Hbg1 RCG39434, isoform CRA_a, Rattus norvegicus [A0A1K0FUA4]

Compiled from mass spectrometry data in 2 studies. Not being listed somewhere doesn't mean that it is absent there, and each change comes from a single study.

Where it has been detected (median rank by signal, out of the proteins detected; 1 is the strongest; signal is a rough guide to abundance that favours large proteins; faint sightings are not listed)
  primitive heart tube | no. 16 of 7100 (1 study)
  cerebellar white matter | no. 1200 of 4900 (1 study)
  cerebellum molecular layer | no. 2100 of 5100 (1 study)